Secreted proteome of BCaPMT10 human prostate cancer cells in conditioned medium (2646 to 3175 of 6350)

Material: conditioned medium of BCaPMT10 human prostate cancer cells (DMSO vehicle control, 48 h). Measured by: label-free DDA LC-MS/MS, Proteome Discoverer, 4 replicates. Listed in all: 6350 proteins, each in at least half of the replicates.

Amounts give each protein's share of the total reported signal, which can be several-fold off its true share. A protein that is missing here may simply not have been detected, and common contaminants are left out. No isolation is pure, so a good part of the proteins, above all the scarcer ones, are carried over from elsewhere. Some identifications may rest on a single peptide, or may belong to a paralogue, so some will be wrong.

SUGP2: 20 ppm, usual location: nucleus; DNM1L: 20 ppm, usual location: cytoplasm and cytosol; COX16: 20 ppm, usual location: mitochondrion; USP29: 20 ppm, usual location: cytoplasm and perinuclear region; ZNF292: 20 ppm, usual location: nucleus; PPP5C: 20 ppm, usual location: nucleus and cytoplasm; HOOK1: 20 ppm, usual location: cytoplasm and cytoskeleton; FNDC3B: 20 ppm, usual location: membrane; ATP2B3: 20 ppm, usual location: cell membrane and presynaptic cell membrane; NIPSNAP1: 20 ppm, usual location: mitochondrion; YKT6: 20 ppm, usual location: cytoplasm and cytosol; ALDH2: 20 ppm, usual location: mitochondrion; NUP88: 20 ppm, usual location: nucleus and nuclear pore complex; ENY2: 20 ppm, usual location: nucleus and nucleoplasm; MRPS16: 20 ppm, usual location: mitochondrion; NIBAN3: 20 ppm; ATRX: 20 ppm, usual location: nucleus and chromosome; LRRC27: 19 ppm; RCL1: 19 ppm, usual location: nucleus and nucleolus; COL4A1: 19 ppm, usual location: secreted and extracellular space.
TBK1: 19 ppm, usual location: cytoplasm; SPIN1: 19 ppm, usual location: nucleus and nucleolus; GAR1: 19 ppm, usual location: nucleus and nucleolus; CDKN2B: 19 ppm, usual location: cytoplasm; ACACB: 19 ppm, usual location: mitochondrion; LRRC8C: 19 ppm, usual location: cell membrane and endoplasmic reticulum; QTRT1: 19 ppm, usual location: cytoplasm and mitochondrion; SDAD1: 19 ppm, usual location: nucleus and nucleolus; MRPL13: 19 ppm, usual location: mitochondrion; TDRD9: 19 ppm, usual location: cytoplasm and nucleus; PTGES2: 19 ppm, usual location: Golgi and cytoplasm; FAAH: 19 ppm, usual location: endomembrane system and cytoplasm; HMGCR: 19 ppm, usual location: endoplasmic reticulum and peroxisome; LYRM7: 19 ppm, usual location: mitochondrion; MTMR14: 19 ppm, usual location: cytoplasm; SCARB2: 19 ppm, usual location: lysosome; SLC4A7: 19 ppm, usual location: basolateral cell membrane and apical cell membrane; POGLUT3: 19 ppm, usual location: endoplasmic reticulum; SUPT5H: 19 ppm, usual location: nucleus; HMGB1P1: 19 ppm, usual location: nucleus and chromosome.
PPP3R1: 19 ppm, usual location: cytoplasm and cytosol; AKR1C4: 19 ppm, usual location: cytoplasm and cytosol; DPYD: 19 ppm, usual location: cytoplasm; IFI16: 19 ppm, usual location: nucleus and cytoplasm; DCXR: 19 ppm, usual location: membrane; SMNDC1: 19 ppm, usual location: nucleus and cajal body; UTP15: 19 ppm, usual location: nucleus and nucleolus; VIM: 19 ppm, usual location: cytoplasm and cytoskeleton; PCIF1: 19 ppm, usual location: nucleus; DCUN1D1: 19 ppm, usual location: nucleus and cytoplasm; POLR1E: 19 ppm, usual location: nucleus and nucleolus; UQCRB: 19 ppm, usual location: mitochondrion; BCAR3: 19 ppm, usual location: cytoplasm and cell junction; FNIP1: 19 ppm, usual location: lysosome and cytoplasm; EHD2: 19 ppm, usual location: cell membrane and membrane; RAB34: 19 ppm, usual location: cytoplasm and Golgi; RRP9: 19 ppm, usual location: nucleus and nucleolus; RBM15: 19 ppm, usual location: nucleus and nucleoplasm; HAT1: 19 ppm, usual location: nucleus and mitochondrion; CHMP2A: 19 ppm, usual location: late endosome membrane and nucleus.
UBR4: 19 ppm, usual location: cytoplasm and cytoskeleton; JPH1: 19 ppm, usual location: cell membrane and endoplasmic reticulum; AMPD2: 19 ppm; MEI4: 19 ppm, usual location: chromosome; SERPINB13: 19 ppm, usual location: cytoplasm; SRSF4: 19 ppm, usual location: nucleus; YY1: 19 ppm, usual location: nucleus; ANKS1B: 19 ppm, usual location: cytoplasm and nucleus; ERBIN: 19 ppm, usual location: cell junction and hemidesmosome; BPNT2: 19 ppm, usual location: Golgi; KLF18: 19 ppm, usual location: nucleus; ASH2L: 19 ppm, usual location: nucleus; CGN: 19 ppm, usual location: cell junction and tight junction; WDR82: 19 ppm, usual location: nucleus and chromosome; LCLAT1: 19 ppm, usual location: endoplasmic reticulum; KPNA7: 19 ppm, usual location: nucleus; GPS1: 19 ppm, usual location: cytoplasm and nucleus; HRAS: 19 ppm, usual location: cell membrane and Golgi; SLC39A10: 19 ppm, usual location: cell membrane and apical cell membrane; CRELD2: 18 ppm, usual location: endoplasmic reticulum.
ETHE1: 18 ppm, usual location: cytoplasm and nucleus; CEP63: 18 ppm, usual location: cytoplasm and cytoskeleton; TM9SF3: 18 ppm, usual location: membrane; MRPS5: 18 ppm, usual location: mitochondrion; OSBPL3: 18 ppm, usual location: endoplasmic reticulum and cytoplasm; RAB13: 18 ppm, usual location: cell membrane and cytoplasmic vesicle membrane; NDE1: 18 ppm, detected in 2 of 4, usual location: cytoplasm and cytoskeleton; NDEL1: 18 ppm, detected in 2 of 4, usual location: cytoplasm and cytoskeleton; RCSD1: 18 ppm; ARHGEF1: 18 ppm, usual location: cytoplasm and membrane; NOL6: 18 ppm, usual location: nucleus and nucleolus; THUMPD1: 18 ppm; CELF1: 18 ppm, usual location: nucleus and cytoplasm; CRK: 18 ppm, usual location: cytoplasm and cell membrane; EPS15: 18 ppm, usual location: cytoplasm and cell membrane; USP9X: 18 ppm, usual location: cytoplasm and cytosol; PGLS: 18 ppm, usual location: cytoplasm; ILK: 18 ppm, usual location: cell junction and focal adhesion; CD99: 18 ppm, usual location: membrane; B3GNT3: 18 ppm, usual location: Golgi.
TRNT1: 18 ppm, usual location: mitochondrion and cytoplasm; EXT2: 18 ppm, usual location: Golgi and endoplasmic reticulum; PDS5B: 18 ppm, usual location: nucleus; CCDC18: 18 ppm, usual location: cytoplasm and cytoskeleton; MANBA: 18 ppm, usual location: lysosome; CASK: 18 ppm, usual location: nucleus and cytoplasm; PEA15: 18 ppm, usual location: cytoplasm; BYSL: 18 ppm, usual location: cytoplasm and nucleus; NAPRT: 18 ppm, usual location: cytoplasm and cytosol; MACROH2A2: 18 ppm, usual location: nucleus and chromosome; BCAR1: 18 ppm, usual location: cell junction and focal adhesion; AP2A2: 18 ppm, usual location: cell membrane and membrane; COX17: 18 ppm, usual location: mitochondrion and cytoplasm; BLM: 18 ppm, usual location: nucleus; CSRNP1: 18 ppm, usual location: nucleus; GTF2B: 18 ppm, usual location: nucleus and chromosome; HDGFL2: 18 ppm, usual location: nucleus and cytoplasm; FOXD4L6: 18 ppm, usual location: nucleus; PSMB8: 18 ppm, usual location: cytoplasm and nucleus; ERGIC1: 18 ppm, usual location: endoplasmic reticulum and Golgi.
DPY30: 18 ppm, usual location: nucleus and Golgi; NOC3L: 18 ppm, usual location: nucleus and nucleolus; ITM2B: 18 ppm, usual location: Golgi and cell membrane; STRIP1: 18 ppm, usual location: cytoplasm; KIF2A: 18 ppm, usual location: cytoplasm and cytoskeleton; IFFO1: 18 ppm, usual location: nucleus and nucleoplasm; CFAP20: 18 ppm, usual location: nucleus and cytoplasm; SRSF11: 18 ppm, usual location: nucleus; CAND2: 18 ppm, usual location: nucleus; SCPEP1: 18 ppm, usual location: secreted; TPD52: 18 ppm; ADPGK: 18 ppm, usual location: secreted; UBA52: 18 ppm, usual location: cytoplasm and nucleus; PPID: 18 ppm, usual location: cytoplasm and nucleus; FKBP11: 18 ppm, usual location: membrane; SCN7A: 18 ppm, usual location: cell membrane; FKBP2: 18 ppm, usual location: endoplasmic reticulum; EIF1: 18 ppm, usual location: cytoplasm; WDSUB1: 18 ppm; INHBA: 18 ppm, usual location: secreted.
MAGED2: 18 ppm; ELP1: 18 ppm, usual location: cytoplasm and nucleus; DHFR2: 18 ppm, usual location: mitochondrion; CHMP2B: 17 ppm, usual location: cytoplasm and cytosol; SF3B5: 17 ppm, usual location: nucleus; DYNLRB1: 17 ppm, usual location: cytoplasm and cytoskeleton; ERAP2: 17 ppm, usual location: endoplasmic reticulum; CSRP2: 17 ppm, usual location: nucleus; PNPLA8: 17 ppm, usual location: endoplasmic reticulum and mitochondrion; ZW10: 17 ppm, usual location: cytoplasm and endoplasmic reticulum; ABCF2: 17 ppm; NDST1: 17 ppm, usual location: Golgi; WDFY3: 17 ppm, usual location: nucleus and cytoplasm; NPTN: 17 ppm, usual location: cell membrane and postsynaptic density; PHF6: 17 ppm, usual location: nucleus and nucleolus; GCDH: 17 ppm, usual location: mitochondrion; TNRC6A: 17 ppm, usual location: cytoplasm and p-body; CWF19L2: 17 ppm; GRHPR: 17 ppm; ME2: 17 ppm, usual location: mitochondrion.
C6orf15: 17 ppm, usual location: secreted and extracellular space; PHTF2: 17 ppm, usual location: membrane; UFD1: 17 ppm, usual location: nucleus and cytoplasm; NCAPD2: 17 ppm, usual location: nucleus and cytoplasm; TAS2R9: 17 ppm, usual location: membrane; GSDME: 17 ppm, usual location: cell membrane and cytoplasm; NDUFC2: 17 ppm, usual location: mitochondrion; L2HGDH: 17 ppm, usual location: mitochondrion; ZNF670: 17 ppm, usual location: nucleus; TMEM41A: 17 ppm, usual location: membrane; IL1R2: 17 ppm, usual location: secreted and cell membrane; PTGS2: 17 ppm, usual location: microsome membrane and endoplasmic reticulum; SAMM50: 17 ppm, usual location: mitochondrion and cytoplasm; MOCS2: 17 ppm, usual location: cytoplasm and cytosol; NDUFAB1: 17 ppm, usual location: mitochondrion; PCDHB12: 17 ppm, usual location: cell membrane; MTERF3: 17 ppm, usual location: mitochondrion; PPM1B: 17 ppm, usual location: cytoplasm and cytosol; RHOC: 17 ppm, usual location: cell membrane and cleavage furrow; UFL1: 17 ppm, usual location: endoplasmic reticulum and cytoplasm.
TRIP10: 17 ppm, usual location: cytoplasm and cytoskeleton; GRIK1: 17 ppm, usual location: cell membrane and postsynaptic cell membrane; NLN: 17 ppm, usual location: mitochondrion and cytoplasm; LIAS: 17 ppm, usual location: mitochondrion; PIPSL: 17 ppm, usual location: cytoplasm; PRKCD: 17 ppm, usual location: cytoplasm and perinuclear region; UQCRHL: 17 ppm, usual location: mitochondrion; EIF1B: 17 ppm; MRPS18B: 17 ppm, usual location: mitochondrion; FKBPL: 17 ppm; RHOD: 17 ppm, usual location: cell membrane and early endosome; MYH14: 17 ppm; GET3: 17 ppm, usual location: cytoplasm and endoplasmic reticulum; SEC24A: 17 ppm, usual location: cytoplasmic vesicle and copii-coated vesicle membrane; NHLRC2: 17 ppm, usual location: cytoplasm and cytosol; CNOT10: 17 ppm, usual location: cytoplasm and nucleus; XPO7: 17 ppm, usual location: cytoplasm and nucleus; MRPS27: 17 ppm, usual location: cytoplasm and mitochondrion; TSHZ3: 17 ppm, usual location: nucleus and cell projection; TOMM22: 17 ppm, usual location: mitochondrion.
YES1: 16 ppm, usual location: cell membrane and cytoplasm; TSSK4: 16 ppm, usual location: cytoplasmic vesicle and secretory vesicle; ARL3: 16 ppm, usual location: Golgi and cytoplasm; SDF2: 16 ppm, usual location: secreted; PLCH1: 16 ppm, usual location: cytoplasm and membrane; FAM50B: 16 ppm; TSR1: 16 ppm, usual location: nucleus and nucleolus; BAIAP2L1: 16 ppm, usual location: cytoplasm and cytoskeleton; PPP2R2A: 16 ppm; GSK3B: 16 ppm, usual location: cytoplasm and nucleus; RPA2: 16 ppm, usual location: nucleus and pml body; CELSR2: 16 ppm, usual location: cell membrane; ITPR3: 16 ppm, usual location: endoplasmic reticulum and cytoplasmic vesicle; TIMM10: 16 ppm, usual location: mitochondrion; KANK4: 16 ppm, usual location: cytoplasm; PPIH: 16 ppm, usual location: nucleus and cytoplasm; KRAS: 16 ppm, usual location: cell membrane and endomembrane system; PTRH2: 16 ppm, usual location: mitochondrion; POLR2C: 16 ppm, usual location: nucleus; RLN2: 16 ppm, usual location: secreted.
USP10: 16 ppm, usual location: cytoplasm and nucleus; PHKA1: 16 ppm, usual location: cell membrane; ALG8: 16 ppm, usual location: endoplasmic reticulum; OAS3: 16 ppm, usual location: cytoplasm and nucleus; RELA: 16 ppm, usual location: nucleus and cytoplasm; SRP19: 16 ppm, usual location: cytoplasm and nucleus; LSM6: 16 ppm, usual location: cytoplasm and nucleus; LAMTOR2: 16 ppm, usual location: late endosome membrane and lysosome; PHPT1: 16 ppm, usual location: cytoplasm; INTS11: 16 ppm, usual location: nucleus and cytoplasm; ZC3H13: 16 ppm, usual location: nucleus and nucleoplasm; LMTK3: 16 ppm, usual location: membrane and cell projection; LSM2: 16 ppm, usual location: nucleus; B3GAT3: 16 ppm, usual location: Golgi; LIMD2: 16 ppm, usual location: cytoplasm and nucleus; SUN1: 16 ppm, usual location: nucleus; TMEM263: 16 ppm, usual location: membrane; GNL1: 16 ppm; UQCC3: 16 ppm, usual location: mitochondrion; NOP16: 16 ppm, usual location: nucleus and nucleolus.
CHMP4A: 16 ppm, usual location: cytoplasmic vesicle membrane and late endosome membrane; PCBP4: 16 ppm, usual location: cytoplasm; PDF: 16 ppm, usual location: mitochondrion; INCENP: 16 ppm, usual location: nucleus and chromosome; UBE2V2: 16 ppm; LRRC9: 16 ppm; TMA7: 16 ppm; NAT2: 16 ppm, usual location: cytoplasm; DNTTIP2: 16 ppm, usual location: nucleus and nucleolus; UBE2O: 16 ppm, usual location: cytoplasm and nucleus; GPN3: 16 ppm; DCUN1D4: 16 ppm, usual location: nucleus; RPE: 16 ppm; SCAMP2: 16 ppm, usual location: Golgi and recycling endosome membrane; TAF1B: 16 ppm, usual location: nucleus and nucleolus; NUDT18: 16 ppm; CETN2: 16 ppm, usual location: cytoplasm and cytoskeleton; FYN: 16 ppm, usual location: cytoplasm and nucleus; CCDC116: 16 ppm, usual location: cytoplasm and cytoskeleton; CAMSAP2: 16 ppm, usual location: cytoplasm and cytoskeleton.
TAS1R1: 16 ppm, usual location: cell membrane; FXYD3: 16 ppm, usual location: cell membrane; CHD5: 16 ppm, usual location: nucleus and chromosome; GOLGA2: 16 ppm, usual location: Golgi and endoplasmic reticulum; MAGT1: 16 ppm, usual location: cell membrane and endoplasmic reticulum; KPNA6: 16 ppm; POLR1C: 16 ppm, usual location: nucleus and nucleolus; TM9SF2: 15 ppm, usual location: endosome membrane and Golgi; CPNE7: 15 ppm, usual location: cytoplasm and nucleus; EIF4A2: 15 ppm; MTR: 15 ppm, usual location: cytoplasm; TNFRSF1A: 15 ppm, usual location: cell membrane and Golgi; ADORA2A: 15 ppm, usual location: cell membrane; FHOD1: 15 ppm, usual location: cytoplasm and cytoskeleton; AP1M1: 15 ppm, usual location: Golgi and cytoplasmic vesicle; CDK5RAP3: 15 ppm, usual location: endoplasmic reticulum and cytoplasm; PCBD1: 15 ppm, usual location: cytoplasm and nucleus; ZC3H6: 15 ppm; SEMA3D: 15 ppm, usual location: secreted; GALNT3: 15 ppm, usual location: Golgi.
CD82: 15 ppm, usual location: cell membrane and cytoplasmic vesicle; SLC5A5: 15 ppm, usual location: cell membrane and cytoplasm; SLC44A2: 15 ppm, usual location: cell membrane and mitochondrion; MCM8: 15 ppm, usual location: nucleus and chromosome; MYEF2: 15 ppm, usual location: nucleus; CUTA: 15 ppm; LARP4: 15 ppm, usual location: cytoplasm and stress granule; NBPF1: 15 ppm, usual location: cytoplasm; RAB18: 15 ppm, usual location: endoplasmic reticulum and Golgi; MRPL58: 15 ppm, usual location: mitochondrion; REV3L: 15 ppm, usual location: nucleus; CHP1: 15 ppm, usual location: nucleus and cytoplasm; KHDC3L: 15 ppm, usual location: cytoplasm and cell cortex; CMSS1: 15 ppm; CYP51A1: 15 ppm, usual location: endoplasmic reticulum and microsome membrane; SMAD3: 15 ppm, usual location: cytoplasm and nucleus; PHLDA1: 15 ppm, usual location: cytoplasm and cytoplasmic vesicle; OSTF1: 15 ppm, usual location: cytoplasm; PRRC1: 15 ppm, usual location: Golgi and cytoplasm; SPAG5: 15 ppm, usual location: cytoplasm and cytoskeleton.
HGS: 15 ppm, usual location: cytoplasm and early endosome membrane; VAMP8: 15 ppm, usual location: lysosome and early endosome membrane; CD63: 15 ppm, usual location: cell membrane and lysosome; LZTS2: 15 ppm, usual location: cytoplasm and cytoskeleton; CNGA3: 15 ppm, usual location: cell membrane; HCCS: 15 ppm, usual location: mitochondrion and membrane; EPS8: 15 ppm, usual location: cytoplasm and cell cortex; RRP1: 15 ppm, usual location: nucleus and nucleolus; JAKMIP3: 15 ppm, usual location: Golgi; BCKDK: 15 ppm, usual location: mitochondrion; FAM162A: 15 ppm, usual location: mitochondrion; MAOB: 15 ppm, usual location: mitochondrion; INTS6: 15 ppm, usual location: nucleus and chromosome; AFAP1L2: 15 ppm, usual location: cytoplasm; COPS2: 15 ppm, usual location: cytoplasm and nucleus; CWC15: 15 ppm, usual location: nucleus; CFAP210: 15 ppm, usual location: cytoplasm and cytoskeleton; PDIA5: 15 ppm, usual location: endoplasmic reticulum; RAB3GAP2: 15 ppm, usual location: cytoplasm and endoplasmic reticulum; SURF6: 15 ppm, usual location: nucleus and nucleoplasm.
ATP6V1B1: 15 ppm, usual location: apical cell membrane and basolateral cell membrane; ALAS1: 15 ppm, usual location: mitochondrion; XPO5: 15 ppm, usual location: nucleus and cytoplasm; ALDH1B1: 15 ppm, usual location: mitochondrion; EFEMP2: 15 ppm, usual location: secreted and extracellular space; SLC29A1: 15 ppm, usual location: basolateral cell membrane and apical cell membrane; ZNF57: 15 ppm, usual location: nucleus; PTK2: 15 ppm, usual location: cell junction and focal adhesion; ALDH16A1: 15 ppm; ARL6IP5: 15 ppm, usual location: endoplasmic reticulum and cell membrane; GTF2F2: 15 ppm, usual location: nucleus; KIAA1549L: 15 ppm, usual location: membrane; COPS6: 15 ppm, usual location: nucleus and cytoplasm; CIT: 15 ppm, usual location: cytoplasm; ALDH8A1: 15 ppm, usual location: cytoplasm; VPS11: 15 ppm, usual location: endosome and late endosome membrane; DAZAP1: 15 ppm, usual location: cytoplasm and nucleus; PDZD2: 15 ppm, usual location: nucleus and cytoplasm; KLC2: 15 ppm, usual location: cytoplasm and cytoskeleton; SCNN1D: 15 ppm, detected in 3 of 4, usual location: apical cell membrane.
NUP107: 15 ppm, usual location: nucleus and nuclear pore complex; COL11A1: 15 ppm, usual location: secreted and extracellular space; LIN7A: 15 ppm, usual location: cell membrane and basolateral cell membrane; DSC2: 14 ppm, usual location: cell membrane and cell junction; SRSF10: 14 ppm, usual location: nucleus and cytoplasm; COPS4: 14 ppm, usual location: cytoplasm and nucleus; HMCES: 14 ppm, usual location: chromosome; SHTN1: 14 ppm, usual location: perikaryon and cell projection; UPP1: 14 ppm; RAB27A: 14 ppm, usual location: membrane and melanosome; MGST3: 14 ppm, usual location: mitochondrion; ZNF195: 14 ppm, usual location: nucleus; FANCM: 14 ppm, usual location: nucleus; GTF3C1: 14 ppm, usual location: nucleus; FAM199X: 14 ppm; OSBPL1A: 14 ppm, usual location: late endosome; NOVA2: 14 ppm, usual location: nucleus; PTPRD: 14 ppm, usual location: membrane; SMCHD1: 14 ppm, usual location: chromosome; TBL2: 14 ppm.
MRPS35: 14 ppm, usual location: mitochondrion; MAT1A: 14 ppm; NCAPG: 14 ppm, usual location: nucleus and cytoplasm; SCYL1: 14 ppm, usual location: cytoplasm and cytoskeleton; TRMT6: 14 ppm, usual location: nucleus; COASY: 14 ppm, usual location: cytoplasm and mitochondrion; SYTL4: 14 ppm, usual location: membrane and cell membrane; GBF1: 14 ppm, usual location: Golgi and endoplasmic reticulum; CHMP1B: 14 ppm, usual location: cytoplasm and cytosol; COX15: 14 ppm, usual location: mitochondrion; PRAMEF17: 14 ppm, detected in 3 of 4; GPATCH4: 14 ppm; MAP3K15: 14 ppm; MYT1L: 14 ppm, usual location: nucleus and chromosome; EMC3: 14 ppm, usual location: endoplasmic reticulum; MRPL4: 14 ppm, usual location: mitochondrion; DDI2: 14 ppm, usual location: cytoplasm and cytosol; ANKS4B: 14 ppm, usual location: cell projection and microvillus; WDR55: 14 ppm, usual location: nucleus and nucleolus; MXRA5: 14 ppm, usual location: secreted.
NDUFA10: 14 ppm, usual location: mitochondrion; PDXDC1: 14 ppm; PIR: 14 ppm, usual location: nucleus and cytoplasm; LUZP1: 14 ppm, usual location: cytoplasm and cytoskeleton; OS9: 14 ppm, usual location: endoplasmic reticulum; GMFG: 14 ppm; VPS4A: 14 ppm, usual location: late endosome membrane and midbody; BICD2: 14 ppm, usual location: Golgi and cytoplasm; FAM136A: 14 ppm; UBQLN2: 14 ppm, usual location: cytoplasm and nucleus; CHKB: 14 ppm; TLDC2: 14 ppm; PCDHGB6: 14 ppm, usual location: cell membrane; PIAS1: 14 ppm, usual location: nucleus and pml body; SPRED1: 14 ppm, usual location: cell membrane and membrane; FMN1: 14 ppm, usual location: nucleus and cytoplasm; GMPPB: 14 ppm, usual location: cytoplasm; CNTRL: 14 ppm, usual location: cytoplasm and cytoskeleton; RUNDC1: 14 ppm; SRRM1: 14 ppm, usual location: nucleus.
RIMS1: 14 ppm, usual location: cell membrane and synapse; ATP5PF: 14 ppm, usual location: mitochondrion; PLCB3: 14 ppm, usual location: cytoplasm and membrane; CCDC154: 14 ppm, usual location: early endosome; CYSRT1: 14 ppm, usual location: cornified envelope; TASOR2: 14 ppm; CLNS1A: 14 ppm, usual location: cytoplasm and cytosol; H2AC25: 14 ppm, detected in 2 of 4, usual location: nucleus and chromosome; H2AC4: 14 ppm, detected in 2 of 4, usual location: nucleus and chromosome; ZNF407: 14 ppm, usual location: nucleus; TTLL12: 14 ppm, usual location: cytoplasm and midbody; ZMYND8: 14 ppm, usual location: nucleus and chromosome; RABL2B: 14 ppm, usual location: cytoplasm and cytoskeleton; COA3: 14 ppm, usual location: mitochondrion; FAHD2A: 14 ppm, usual location: mitochondrion; IGF2: 14 ppm, usual location: secreted; MICOS10: 14 ppm, usual location: mitochondrion; PTPN22: 14 ppm, usual location: cytoplasm; CTNNAL1: 14 ppm, usual location: cytoplasm and cytoskeleton; SIAE: 13 ppm, usual location: lysosome and cytoplasm.
CKAP5: 13 ppm, usual location: cytoplasm and cytoskeleton; PNMA2: 13 ppm, usual location: nucleus and nucleolus; FDX1: 13 ppm, usual location: mitochondrion; PSMF1: 13 ppm, usual location: cytoplasm and endoplasmic reticulum; FBN3: 13 ppm, usual location: secreted and extracellular space; MYO18B: 13 ppm, usual location: cytoplasm and nucleus; GPAA1: 13 ppm, usual location: endoplasmic reticulum; KAT6A: 13 ppm, usual location: nucleus and nucleolus; TOP1MT: 13 ppm, usual location: mitochondrion; COPS8: 13 ppm, usual location: cytoplasm and nucleus; BCAS2: 13 ppm, usual location: nucleus and nucleolus; NOL11: 13 ppm, usual location: nucleus and nucleolus; NDUFA5: 13 ppm, usual location: mitochondrion; PIP4K2C: 13 ppm, usual location: endoplasmic reticulum and cytoplasm; PTX4: 13 ppm, usual location: secreted; SERTM2: 13 ppm, usual location: membrane; MRPL20: 13 ppm, usual location: mitochondrion; DPH5: 13 ppm; FTO: 13 ppm, usual location: nucleus and cytoplasm; MBTPS1: 13 ppm, usual location: endoplasmic reticulum and Golgi.
ALDH1A2: 13 ppm, usual location: cytoplasm; DOCK3: 13 ppm, usual location: cytoplasm; UBA3: 13 ppm; ARMC9: 13 ppm, usual location: cytoplasm and cytoskeleton; DHODH: 13 ppm, usual location: mitochondrion; AUH: 13 ppm, usual location: mitochondrion; NUDT1: 13 ppm, usual location: cytoplasm and cytosol; PABPN1L: 13 ppm, usual location: cytoplasm; PTDSS1: 13 ppm, usual location: endoplasmic reticulum; HS2ST1: 13 ppm, usual location: Golgi; CCDC7: 13 ppm; SLC44A1: 13 ppm, usual location: cell membrane and mitochondrion; CAV3: 13 ppm, detected in 3 of 4, usual location: Golgi and cell membrane; HMCN1: 13 ppm, usual location: secreted and extracellular space; DENND5A: 13 ppm, usual location: Golgi; EPHA3: 13 ppm, usual location: cell membrane and secreted; PNKP: 13 ppm, usual location: nucleus and chromosome; SSX4: 13 ppm; DDX39A: 13 ppm, usual location: nucleus and cytoplasm; MTRF1: 13 ppm, usual location: mitochondrion.
NSD3: 13 ppm, usual location: nucleus and chromosome; XYLT2: 13 ppm, usual location: Golgi and secreted; TBR1: 13 ppm, usual location: nucleus; U2AF1L4: 13 ppm, usual location: nucleus and cytoplasm; MRPL11: 13 ppm, usual location: mitochondrion; PRF1: 13 ppm, usual location: cytolytic granule and secreted; ZFAND3: 13 ppm; SNTB2: 13 ppm, usual location: membrane and cytoplasmic vesicle; TRMT112: 13 ppm, usual location: nucleus and nucleoplasm; PPP1R15A: 13 ppm, usual location: endoplasmic reticulum and mitochondrion; GRHL1: 13 ppm, usual location: nucleus; MASP1: 13 ppm, usual location: secreted; BROX: 13 ppm, usual location: nucleus; PPFIA1: 13 ppm, usual location: cytoplasm and cell cortex; NUDCD2: 13 ppm, usual location: chromosome and centromere; MGMT: 13 ppm, usual location: nucleus; ATP5MF: 13 ppm, usual location: mitochondrion; MTA3: 13 ppm, usual location: nucleus and cytoplasm; CALD1: 13 ppm, usual location: cytoplasm and cytoskeleton; PACSIN1: 13 ppm, usual location: cytoplasm and cell projection.
KLK13: 13 ppm, usual location: secreted; ZSWIM9: 13 ppm; MACC1: 13 ppm, usual location: cytoplasm and nucleus; PHLDA2: 13 ppm, usual location: cytoplasm and membrane; ATP2B1: 13 ppm, usual location: cell membrane and basolateral cell membrane; ADGRG2: 13 ppm, usual location: apical cell membrane; NINL: 13 ppm, usual location: cytoplasm and cytoskeleton; BCAT2: 13 ppm, usual location: mitochondrion; DDX12P: 13 ppm, usual location: nucleus; GPATCH11: 13 ppm, usual location: chromosome and centromere; BUD31: 13 ppm, usual location: nucleus; PMVK: 13 ppm, usual location: cytoplasm and cytosol; KIF4B: 12 ppm, usual location: nucleus and cytoplasm; LRRC39: 12 ppm, usual location: cytoplasm and myofibril; TIMM50: 12 ppm, usual location: mitochondrion and nucleus; RSF1: 12 ppm, usual location: nucleus; UQCC2: 12 ppm, usual location: mitochondrion; ISYNA1: 12 ppm, usual location: cytoplasm; NR3C2: 12 ppm, usual location: cytoplasm and nucleus; MLH1: 12 ppm, usual location: nucleus and chromosome.
CARMIL1: 12 ppm, usual location: cytoplasm and cytoskeleton; SPECC1: 12 ppm, usual location: nucleus and membrane; PRSS21: 12 ppm, usual location: cell membrane; SNX12: 12 ppm, usual location: membrane; SEPTIN8: 12 ppm, usual location: cytoplasm and cytoskeleton; NFU1: 12 ppm, usual location: mitochondrion and cytoplasm; MAP1S: 12 ppm, usual location: nucleus and cytoplasm; NDRG3: 12 ppm; SCARB1: 12 ppm, usual location: cell membrane and membrane; GGPS1: 12 ppm, usual location: cytoplasm and perinuclear region; NDUFC2-KCTD14: 12 ppm, usual location: mitochondrion; TRIO: 12 ppm, usual location: cytoplasm and cell projection; PCDHGC3: 12 ppm, usual location: cell membrane; NFRKB: 12 ppm, usual location: nucleus; CHL1: 12 ppm, usual location: cell membrane and secreted; MRPL45: 12 ppm, usual location: mitochondrion; EPHB4: 12 ppm, detected in 3 of 4, usual location: cell membrane; TFR2: 12 ppm, usual location: cell membrane and cytoplasm; LRRC40: 12 ppm; UBLCP1: 12 ppm, usual location: nucleus.
LAMTOR1: 12 ppm, usual location: lysosome and late endosome membrane; CYP8B1: 12 ppm, usual location: endoplasmic reticulum and microsome membrane; LYPLA2: 12 ppm, usual location: cytoplasm; TDRD6: 12 ppm, usual location: cytoplasm; EIF2B2: 12 ppm, usual location: cytoplasm and cytosol; SNX13: 12 ppm, usual location: early endosome membrane; OTUD7B: 12 ppm, usual location: cytoplasm and nucleus; LAMA1: 12 ppm, usual location: secreted and extracellular space; PCF11: 12 ppm, usual location: nucleus; TNS1: 12 ppm, usual location: cell surface and cell junction.